## 8(9)-EpETE

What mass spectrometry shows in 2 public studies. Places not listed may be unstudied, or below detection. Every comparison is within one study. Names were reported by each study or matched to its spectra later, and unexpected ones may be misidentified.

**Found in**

- blood plasma (Homo sapiens) | 1 study
- blood plasma (Rattus norvegicus) | 1 study

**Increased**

- EPA-FFA vs control diet — blood plasma of male F344 Pirc rats — 23x (n=7)
- low-dose TP-252 vs control diet — blood plasma of male F344 Pirc rats — 25x (n=7)
- high-dose TP-252 vs control diet — blood plasma of male F344 Pirc rats — 38x (n=7)
- high-dose TP-252 plus naproxen vs control diet — blood plasma of male F344 Pirc rats — 32x (n=7)